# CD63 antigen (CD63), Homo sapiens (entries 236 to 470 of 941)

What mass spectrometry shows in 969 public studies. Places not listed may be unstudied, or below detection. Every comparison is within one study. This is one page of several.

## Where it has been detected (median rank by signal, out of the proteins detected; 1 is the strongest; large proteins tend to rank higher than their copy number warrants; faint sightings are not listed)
  Huh7 cells; no. 1600 of 7400 (9 studies, middle half 1300 to 2100)
  leukemic stem/progenitor cells; no. 1700 of 7800 (1 study)
  RKO cells; no. 1500 of 6500 (6 studies, 830 to 2400)
  bone marrow stromal stem cells; no. 1200 of 3700 (1 study)
  pancreatic tumor epithelium; no. 1100 of 3200 (1 study)
  A673 cells; no. 1500 of 6300 (1 study)
  AML cells; no. 1400 of 5400 (2 studies, 290 to 2500)
  CD8+ T cell clones; no. 1000 of 2800 (1 study)
  K029A cells; no. 1600 of 6600 (1 study)
  RD cells; no. 1700 of 7700 (2 studies, 1300 to 2100)
  astrocytes (Homo sapiens with Severe acute respiratory syndrome coronavirus 2); no. 1500 of 5600 (1 study)
  honeycomb cyst airway; no. 1200 of 3500 (1 study)
  telencephalic organoids; no. 1500 of 5900 (1 study)
  ES-2 cells; no. 1400 of 4800 (1 study)
  skeletal muscle; no. 1100 of 3200 (3 studies, 820 to 2700)
  monocytes; no. 1000 of 2800 (3 studies, 720 to 1500)
  A375 cells; no. 1500 of 6100 (11 studies, middle half 610 to 2400)
  melanoma; no. 1700 of 7300 (3 studies, 310 to 2300)
  iPSC-derived retinal pigment epithelium; no. 1700 of 7600 (1 study)
  feces (microbial community with Homo sapiens); no. 1100 of 3000 (1 study)
  temporal cortex; no. 1500 of 5300 (1 study)
  skin; no. 1400 of 5000 (4 studies, 760 to 2500)
  Caco-2 cells; no. 1600 of 6300 (2 studies, 1400 to 1800)
  A549 cells; no. 1600 of 6500 (24 studies, middle half 1100 to 2100)
  neural stem cells; no. 1900 of 8400 (2 studies, 790 to 2900)
  SCC13 cells; no. 1300 of 4400 (1 study)
  skeletal muscle myotubes; no. 1200 of 3600 (1 study)
  IGROV1 cells; no. 1500 of 5200 (1 study)
  pancreatic duct-like organoids; no. 1500 of 5200 (2 studies, 940 to 2000)
  CD4+ CAR-T cells; no. 1500 of 5100 (1 study)
  cultured cancer cells; no. 1900 of 8300 (1 study)
  MDA-MB-231 cells; no. 1500 of 5400 (22 studies, middle half 680 to 2200)
  exocrine pancreas parenchyma; no. 1000 of 2500 (1 study)
  synovial fibroblasts; no. 1300 of 4100 (2 studies, 980 to 1700)
  KURAMOCHI cells; no. 1500 of 5100 (1 study)
  AML blasts; no. 1600 of 5800 (2 studies, 500 to 2700)
  HCT-15 cells; no. 1600 of 5900 (2 studies, 1400 to 1800)
  jejunal enteroids; no. 1700 of 6700 (1 study)
  neural progenitor cells; no. 1800 of 7300 (3 studies, 1500 to 3200)
  NCI-H1975 cells; no. 1600 of 5500 (2 studies, 940 to 2200)
  astrocytes; no. 1500 of 4800 (2 studies, 860 to 2100)
  ovarian carcinoma; no. 1400 of 4400 (1 study)
  SW480 cells; no. 1800 of 6900 (7 studies, 260 to 3200)
  K562 cells; no. 1800 of 6900 (17 studies, middle half 1200 to 3500)
  pancreatic β-like cell spheroids; no. 1000 of 2400 (1 study)
  A549 cells (Homo sapiens with Influenza A virus); no. 2000 of 8600 (3 studies, 580 to 2200)
  EGI-1 cells; no. 1600 of 5800 (1 study)
  cerebral organoids; no. 1800 of 7200 (4 studies, 1200 to 4800)
  MCF10A cells; no. 1800 of 7200 (5 studies, 640 to 3800)
  midbrain organoids; no. 1700 of 6300 (1 study)
  brainstem; no. 1400 of 4000 (1 study)
  HCC1937 cells; no. 1400 of 4100 (1 study)
  granulosa cells; no. 1500 of 4600 (3 studies, 500 to 2300)
  HEK293 cells; no. 1900 of 7200 (22 studies, middle half 1200 to 3100)
  liver spheroids; no. 1700 of 5900 (1 study)
  SF188 cells; no. 1200 of 2800 (1 study)
  SaOS-2 cells; no. 1800 of 7000 (1 study)
  iris; no. 1200 of 2800 (1 study)
  HFFF2 cells; no. 1800 of 6700 (1 study)
  HepG2 cells; no. 1900 of 7200 (13 studies, middle half 1500 to 3200)
  transplanted colon organoids; no. 1500 of 4700 (1 study)
  heart; no. 1500 of 4200 (3 studies, 890 to 2700)
  prostate cancer cells; no. 2000 of 8400 (2 studies, 1900 to 2200)
  pluripotent stem cells; no. 1700 of 5600 (1 study)
  Caco-2 cells (Homo sapiens with Severe acute respiratory syndrome coronavirus 2); no. 1800 of 6300 (2 studies, 1400 to 2200)
  brain organoids (Homo sapiens with Oropouche virus); no. 1600 of 5200 (1 study)
  AGS cells; no. 1600 of 5300 (3 studies, 1300 to 4000)
  HEK293T cells; no. 1800 of 6400 (17 studies, middle half 1300 to 2500)
  T cells; no. 1400 of 4000 (3 studies, 1100 to 1700)
  low-grade serous ovarian carcinoma cell lines; no. 1700 of 5500 (1 study)
  U251 cells; no. 1700 of 5400 (3 studies, 1200 to 3200)
  cardiac organoids; no. 1900 of 6600 (1 study)
  colon mucosa; no. 1600 of 4900 (1 study)
  MCF-7 cells; no. 1800 of 5700 (18 studies, middle half 430 to 2200)
  GAMG cells; no. 1900 of 7000 (2 studies, 1900 to 2000)
  pancreatic stroma; no. 1000 of 2000 (1 study)
  UPMM3 cells; no. 1300 of 3200 (1 study)
  PLB-985 cells; no. 1800 of 5900 (1 study)
  pancreatic ductal adenocarcinoma xenograft (Homo sapiens with Mus musculus); no. 1200 of 2800 (1 study)
  OE33 cells; no. 1800 of 5500 (1 study)
  intrahepatic cholangiocarcinoma cell lines; no. 1200 of 2700 (1 study)
  A549-ACE2 cells (Homo sapiens with Severe acute respiratory syndrome coronavirus 2); no. 1800 of 5700 (3 studies, 370 to 2700)
  THP-1 cells (Homo sapiens with Semliki Forest virus); no. 1700 of 4900 (1 study)
  RPTEC/TERT1 cells; no. 1500 of 4000 (1 study)
  SK-N-BE(2)-C cells; no. 1600 of 4700 (1 study)
  urinary bladder; no. 1600 of 4600 (1 study)
  ERα-CALUX cells; no. 1700 of 4700 (1 study)
  HT-1080 cells; no. 1600 of 4600 (4 studies, 550 to 2700)
  SW1463 cells; no. 2300 of 8600 (1 study)
  DKFZ-BT66 cells; no. 1900 of 5700 (1 study)
  HFFF-TERT fibroblasts (Homo sapiens with Vaccinia virus); no. 2100 of 6900 (2 studies, 1800 to 2400)
  A549-hACE2 cells; no. 2000 of 6700 (1 study)
  dermal lymphatic endothelial cells; no. 1700 of 4600 (1 study)
  Capan-2 cells; no. 1500 of 3600 (2 studies)
  A431 cells; no. 2200 of 8000 (2 studies, 760 to 3700)
  HFFF-TERT fibroblasts; no. 2100 of 6900 (2 studies, 1800 to 2400)
  T47D cells; no. 1500 of 3700 (2 studies, 1000 to 2000)
  mobilized peripheral blood CD34+ cells; no. 2300 of 8300 (1 study)
  trophoblast stem cells; no. 1800 of 5200 (2 studies, 1000 to 2600)
  colorectal cancer organoids; no. 2000 of 6200 (1 study)
  MV4-11 cells; no. 2000 of 6300 (6 studies, 190 to 2900)
  A549-hACE2 cells (Homo sapiens with Severe acute respiratory syndrome coronavirus 2); no. 2100 of 6700 (1 study)
  OECM-1 cells; no. 2100 of 6700 (1 study)
  peripheral blood AML blasts; no. 1900 of 5500 (1 study)
  SIG-M5 cells; no. 2000 of 5800 (1 study)
  HAP1 cells; no. 2200 of 7100 (9 studies, middle half 1800 to 3200)
  circulating osteoprogenitor cells; no. 1400 of 2900 (1 study)
  craniopharyngioma; no. 1600 of 3600 (1 study)
  92-1 cells; no. 1400 of 2900 (1 study)
  nasal mucosa; no. 1700 of 4000 (1 study)
  Panc-1 cells; no. 2100 of 6200 (4 studies, 870 to 4600)
  kidney; no. 1600 of 3800 (4 studies, 800 to 4500)
  A-498 cells; no. 2300 of 7400 (1 study)
  NB4 cells; no. 1900 of 4900 (2 studies, 1300 to 2400)
  KM12C cells; no. 2200 of 6800 (1 study)
  cancer-associated fibroblasts; no. 2200 of 6700 (2 studies, 610 to 3800)
  hepatic progenitor cells; no. 1600 of 3400 (1 study)
  HEK293 Flp-In cells; no. 2500 of 8400 (1 study)
  podocytes; no. 1300 of 2400 (1 study)
  HFFF-TERT fibroblasts (Homo sapiens with human cytomegalovirus); no. 2100 of 5800 (1 study)
  colon organoids; no. 2400 of 7500 (1 study)
  brain microvascular endothelial cells; no. 2000 of 5300 (3 studies, 270 to 2300)
  skeletal muscle fibers; no. 1400 of 2400 (1 study)
  visceral adipose tissue; no. 1300 of 2300 (1 study)
  ovarian clear cell carcinoma cells; no. 2100 of 6100 (1 study)
  kidney cortex; no. 1900 of 4600 (2 studies, 1500 to 2200)
  heart left ventricle; no. 2300 of 6800 (2 studies, 2100 to 2500)
  double-positive cells; no. 2100 of 5800 (1 study)
  ocular surface; no. 1100 of 1600 (1 study)
  SH-SY5Y cells; no. 2600 of 8400 (9 studies, middle half 1800 to 4100)
  blastocyst; no. 2100 of 5800 (1 study)
  U937 cells; no. 2100 of 5400 (4 studies, 1200 to 3700)
  colon; no. 1900 of 4400 (5 studies, 600 to 2000)
  epithelium overlying fibroblastic foci; no. 1400 of 2500 (1 study)
  SKOV3-IP1 cells; no. 2300 of 6300 (1 study)
  iPSC-derived neurons; no. 2300 of 6600 (5 studies, 1000 to 2600)
  293T cells (Homo sapiens with Severe acute respiratory syndrome coronavirus 2); no. 2500 of 7600 (1 study)
  BT-474 cells; no. 2600 of 8000 (2 studies, 2500 to 2600)
  293T cells; no. 2500 of 7600 (1 study)
  HEL92.1.7 cells; no. 2200 of 5800 (1 study)
  HL-60 cells; no. 2100 of 5500 (2 studies, 1900 to 2400)
  coronary artery endothelial cells; no. 1800 of 3900 (2 studies, 1700 to 1900)
  left ventricle; no. 1900 of 4300 (3 studies, 1300 to 2700)
  tumor; no. 2300 of 6200 (1 study)
  iPSC-derived myoblasts; no. 2200 of 5700 (1 study)
  neurons; no. 2200 of 5800 (1 study)
  LUHMES cells; no. 2000 of 4700 (2 studies, 1900 to 2100)
  nasal epithelium ALI culture (Homo sapiens with Severe acute respiratory syndrome coronavirus 2); no. 2000 of 4300 (1 study)
  NCI-H2030 cells; no. 2200 of 5600 (2 studies, 2200 to 2300)
  colorectal adenoma; no. 2100 of 5200 (2 studies, 2100 to 2200)
  OCI-AML3 cells; no. 2100 of 5100 (2 studies, 1400 to 2900)
  cortical organoids; no. 1700 of 3400 (3 studies, 390 to 3000)
  BT12 cells; no. 1400 of 2400 (1 study)
  Caki-2 cells; no. 1700 of 3300 (1 study)
  peripheral blood leukemia cells; no. 2200 of 5600 (2 studies, 2100 to 2400)
  pancreas; no. 1500 of 2600 (3 studies, 1100 to 1500)
  tumor pericytes; no. 2200 of 5600 (1 study)
  H4 neuroglioma cells; no. 1800 of 3500 (1 study)
  breast tumor; no. 2100 of 4900 (3 studies, 1500 to 2500)
  carotid atherosclerotic plaque; no. 2000 of 4400 (1 study)
  blood platelets; no. 1700 of 3000 (2 studies, 670 to 2700)
  fibroblastic foci; no. 1600 of 2700 (1 study)
  muscle-tendon tissue; no. 1700 of 3000 (1 study)
  LN-229 cells; no. 1600 of 2900 (1 study)
  endothelial cells; no. 2000 of 4300 (1 study)
  kidney organoids; no. 1900 of 3800 (2 studies, 1600 to 2200)
  nasal epithelium ALI culture; no. 2000 of 4300 (1 study)
  MM6 cells; no. 2400 of 5900 (1 study)
  UPMM2 cells; no. 1700 of 3000 (1 study)
  amnion; no. 1400 of 2100 (1 study)
  MEG-01 cells; no. 2600 of 7300 (2 studies, 2100 to 3200)
  BT-20 cells; no. 2400 of 6000 (2 studies, 690 to 4100)
  EA.hy926 cells; no. 2800 of 7900 (2 studies, 1900 to 3700)
  hTERT RPE-1 cells; no. 2800 of 7800 (2 studies, 1200 to 4400)
  CD8+ T cells; no. 1700 of 2900 (1 study)
  myospheres; no. 1600 of 2500 (1 study)
  cervical squamous cell carcinoma cells; no. 2500 of 6300 (1 study)
  head and neck squamous cell carcinoma tumor; no. 3000 of 9200 (1 study)
  SET-2 cells; no. 2400 of 5900 (1 study)
  BJ-5ta cells; no. 2500 of 6400 (1 study)
  LS180 cells; no. 3300 of 11000 (1 study)
  testis; no. 2400 of 5700 (1 study)
  urothelial tumor cells; no. 1900 of 3700 (1 study)
  sonicate fluid; no. 1700 of 2700 (1 study)
  HCT116 cells; no. 2600 of 6500 (14 studies, middle half 2400 to 2800)
  RPE1 cells; no. 2300 of 5100 (2 studies, 1000 to 3500)
  cerebellum; no. 2000 of 3700 (1 study)
  OCI-AML2 cells; no. 2500 of 6100 (1 study)
  Kasumi-1 cells; no. 2300 of 5200 (2 studies, 1700 to 3000)
  OE19 cells; no. 1800 of 3200 (1 study)
  cerebral cortex; no. 2400 of 5600 (3 studies, 1200 to 2500)
  liver; no. 2300 of 5000 (12 studies, middle half 1100 to 2600)
  ME-1 cells; no. 2500 of 5800 (1 study)
  KM12SM cells; no. 2700 of 6700 (1 study)
  trophectoderm-like cells; no. 3100 of 8600 (1 study)
  hepatocytes; no. 2200 of 4500 (5 studies, 1800 to 3400)
  OVCAR-8 cells; no. 2600 of 6300 (2 studies, 1100 to 4200)
  thyroid gland; no. 2100 of 4100 (2 studies, 2100 to 2200)
  urothelial tumoroids; no. 2100 of 3800 (1 study)
  acute myeloid leukemia cells; no. 2200 of 4300 (1 study)
  enteroids; no. 2700 of 6300 (1 study)
  breast; no. 2700 of 6600 (2 studies, 2600 to 2900)
  HMy2.C1R cells; no. 3000 of 7700 (1 study)
  22Rv1 cells; no. 2500 of 5500 (4 studies, 490 to 3500)
  frontal cortex; no. 2500 of 5500 (2 studies, 1600 to 3500)
  H4 cells; no. 2500 of 5100 (1 study)
  UT-7 cells; no. 2600 of 5900 (1 study)
  DKFZ-BT40 cells; no. 2600 of 5600 (1 study)
  HFFF-TERT fibroblasts (Homo sapiens with Human betaherpesvirus 5); no. 2900 of 7000 (2 studies, 2800 to 3000)
  iPSC-derived cardiac cells; no. 2900 of 6800 (1 study)
  synovial membrane; no. 2900 of 7000 (1 study)
  A2780 cells; no. 2800 of 6300 (2 studies, 1500 to 4100)
  MIA PaCa-2 cells; no. 2800 of 6400 (6 studies, 780 to 4000)
  CHLA-266 cells; no. 1900 of 2700 (1 study)
  SNU-C5 cells (Homo sapiens with Escherichia coli); no. 3400 of 9100 (1 study)
  embryonic stem cells; no. 3200 of 8100 (4 studies, 1800 to 5500)
  EOL-1 cells; no. 2700 of 5900 (1 study)
  LM3 cells; no. 2600 of 5300 (1 study)
  fibroblasts (Homo sapiens with Murine respirovirus); no. 3100 of 7300 (1 study)
  MCF7 and T47D cells; no. 3100 of 7400 (1 study)
  rectal cancer; no. 2300 of 4000 (1 study)
  AsPC-1 cells; no. 3000 of 6700 (1 study)
  VCaP cells; no. 2900 of 6300 (2 studies, 2500 to 3200)
  JJN-3 cells; no. 3300 of 8400 (1 study)
  NIH:OVCAR-3 cells; no. 2500 of 4900 (1 study)
  TEX cells; no. 3000 of 6800 (1 study)
  SW1990 cells; no. 3000 of 7000 (1 study)
  fibroblasts (Homo sapiens with human cytomegalovirus); no. 3000 of 6600 (1 study)
  OCI-AML5 cells; no. 2800 of 5900 (1 study)
  iPSC-derived cardioids; no. 2500 of 4600 (1 study)
  N/TERT keratinocytes; no. 2500 of 4700 (1 study)
  bladder cancer cell lines; no. 2600 of 4900 (1 study)
  intestinal epithelial cell monolayers; no. 2800 of 5500 (1 study)
  KBM-7 cells; no. 3300 of 7500 (1 study)
  SNU-C5 cells; no. 3400 of 8000 (1 study)